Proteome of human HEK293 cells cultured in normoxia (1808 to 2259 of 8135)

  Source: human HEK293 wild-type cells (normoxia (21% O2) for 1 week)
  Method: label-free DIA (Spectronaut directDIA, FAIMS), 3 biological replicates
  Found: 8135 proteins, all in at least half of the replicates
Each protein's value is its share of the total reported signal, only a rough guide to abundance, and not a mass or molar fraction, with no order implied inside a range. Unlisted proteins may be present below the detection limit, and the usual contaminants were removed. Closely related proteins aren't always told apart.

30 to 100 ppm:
  ABCB10
  ABCB6
  ABCB7
  ABCF2
  ABHD12
  ACAA1
  ACACA
  ACOT8
  ADAM10
  ADD1
  ADK
  ADNP
  ADPGK
  AGPAT1
  AHCYL1
  AIDA
  AKAP12
  AKAP17A
  ALDH1A2
  ALDH4A1
  ALDH6A1
  ALKBH5
  ANAPC7
  ANXA4
  AP3D1
  AP3M1
  APLP2
  APOL2
  ARHGAP1
  ARL2
  ARL6IP5
  ARL8A
  ARPC1B
  ASNS
  ATAD2
  ATL2
  ATL3
  ATP5PF
  ATP6V1H
  AUP1
  BACC1
  BCKDHA
  BCL2L13
  BCL7A
  BCS1L
  BMS1
  BPNT1
  BRD2
  BRD4
  BTF3
  BZW2
  CAB39
  CAPN1
  CAPZA1
  CARS2
  CASP3
  CASP6
  CAV1
  CAVIN1
  CC2D1A
  CCDC134
  CCDC86
  CCT6B
  CD109
  CD9
  CDC23
  CDC40
  CDC42BPA
  CDCA8
  CELF2
  CFAP20
  CHD7
  CHID1
  CHLSN
  CHMP1A
  CHP1
  CLCC1
  CNPY3
  COASY
  COPS3
  COPS4
  COPS6
  COPS8
  COQ6
  COQ8B
  CORO7
  CPSF4
  CREB1
  CRNKL1
  CTCF
  CUL3
  CWC15
  CWC22
  CYFIP1
  CYFIP2
  CZIB
  DBT
  DCAF13
  DCTPP1
  DDRGK1
  DDX24
  DENR
  DHRS4
  DHX57
  DIAPH1
  DIMT1
  DIS3
  DMAC1
  DNAJC9
  DNTTIP2
  DPP3
  DPY30
  DPYSL3
  DPYSL5
  DRAP1
  DRG2
  DVL2
  ECPAS
  EDC3
  EDIL3
  EEA1
  EI24
  EIF2AK2
  EIF2B5
  EIF4G3
  ELMOD2
  ELOC
  ELOVL5
  EMC6
  EMC7
  EMC8
  ENOPH1
  ENPP1
  ENSA
  EPB41
  EPCAM
  EPHA5
  EPHA7
  ERGIC1
  ERGIC3
  EXOSC3
  EXOSC5
  EXOSC7
  FAF1
  FAM136A
  FAM162A
  FAM3C
  FANCI
  FECH
  FHL1
  FIP1L1
  FKBP11
  FKBP5
  FLII
  FLNC
  GALNT7
  GAPVD1
  GET4
  GIPC1
  GK
  GLB1
  GLYR1
  GMDS
  GMFB
  GNAI1
  GOLGA2
  GOLT1B
  GOSR2
  GPKOW
  GRWD1
  GSS
  GTF3C4
  GTF3C5
  GUK1
  GUSB
  GXYLT1
  H3-7
  HAT1
  HAX1
  HEBP1
  HEBP2
  HGS
  HMG20A
  HMOX1
  HTATSF1
  HTRA2
  HTT
  HUWE1
  IBA57
  IFT25
  IKBIP
  IPO9
  ISOC2
  ITGA1
  ITGA5
  ITGA6
  ITM2C
  KCTD12
  KDSR
  KIF11
  KIF4A
  KPNA4
  LAMTOR1
  LAMTOR2
  LIN28B
  LMAN2L
  LMBRD1
  LNPEP
  LRWD1
  LSM6
  LTV1
  LUC7L
  LYPLA1
  MAGED2
  MAIP1
  MAP4K4
  MAPK3
  MAPRE2
  MBNL1
  MCAT
  MCU
  MECP2
  MEN1
  METAP2
  MFF
  MIA3
  MICOS13
  MIEN1
  MOSPD2
  MRM3
  MRPL1
  MRPL27
  MRPL39
  MRPL4
  MRPL40
  MRPS12
  MRPS9
  MSH6
  MSI2
  MT-ATP6
  MTA2
  MYG1
  NAA10
  NAA50
  NADK2
  NAGK
  NBN
  NCAPH
  NCBP2
  NCBP3
  NDUFA6
  NDUFB5
  NDUFB8
  NDUFB9
  NDUFS5
  NHLRC2
  NIPBL
  NOC4L
  NOL11
  NOL6
  NOL9
  NOP14
  NR2F2
  NRDC
  NRM
  NTMT1
  NUP188
  NUP35
  NUP43
  NXF1
  NXN
  OGT
  OSBP
  OSBPL8
  PACSIN2
  PAF1
  PAK2
  PAM16
  PCYOX1L
  PDCD2L
  PDE12
  PDK3
  PDLIM5
  PDLIM7
  PDS5B
  PHF2
  PI4K2A
  PICALM
  PIGS
  PIGT
  PKP2
  PLGRKT
  PLPP6
  PLXNB2
  PML
  PODXL
  POGLUT3
  POLR1A
  POLR1B
  POLR1G
  POLR2D
  POLR2K
  POLRMT
  PON2
  PPAN
  PPIF
  PPIL4
  PPOX
  PPP1R7
  PRDM2
  PREB
  PRKAG1
  PRKRA
  PROCR
  PRRC2A
  PRRC2C
  PSMG1
  PSMG2
  PTBP2
  PTMA
  PTPN11
  PUM1
  PXMP2
  PYGB
  PYGL
  RAB13
  RAB22A
  RAB32
  RAB4A
  RABL6
  RACGAP1
  RADX
  RAE1
  RANBP3
  RAP1A
  RAVER1
  RBBP5
  RBM22
  RBX1
  RDH14
  RFC3
  RIOX1
  RMDN1
  RMDN3
  RNASET2
  RNF2
  RPRD1A
  RPRD1B
  RPS24
  RRAS
  RTCA
  SCAI
  SCAMP1
  SCAMP2
  SCAMP3
  SEC13
  SEMA4B
  SENP3
  SF1
  SGPL1
  SH3GL1
  SH3GLB1
  SH3GLB2
  SHTN1
  SLC17A5
  SLC29A1
  SLC38A2
  SLK
  SLTM
  SMAD9
  SMARCB1
  SMARCC1
  SMARCD3
  SNAP29
  SNX12
  SNX2
  SNX27
  SNX6
  SPINT2
  SPTLC2
  STX12
  STX8
  STXBP3
  SUGT1
  SUN2
  SUPT4H1
  SUPT6H
  SUPV3L1
  SURF1
  SUZ12
  SYMPK
  TAPBP
  TARS2
  TBC1D10B
  TBCD
  TBCE
  TCEA1
  TFAP2A
  THOP1
  TIA1
  TIMM10
  TIMM8A
  TIMM9
  TIPRL
  TLE3
  TM9SF4
  TMED5
  TMEM106B
  TMEM214
  TMTC3
  TOR1A
  TPBG
  TPX2
  TRAPPC3
  TRIM25
  TRIP12
  TSR1
  TTC1
  TXLNA
  UBE2G2
  UBL4A
  UBLCP1
  UBQLN1
  UBQLN4
  UBXN1
  UCHL5
  UGP2
  UMPS
  UNC45A
  UQCC1
  USP10
  UTP3
  UTP4
  VAMP3
  VEZF1
  VPS45
  WDR33
  WDR46
  WDR74
  XPNPEP1
  XPNPEP3
  XPO5
  YME1L1
  YTHDC2
  YTHDF2
  YY1
  ZC3H14
  ZC3H15
  ZC3H18
  ZNF638
  ZRANB2
  ZYX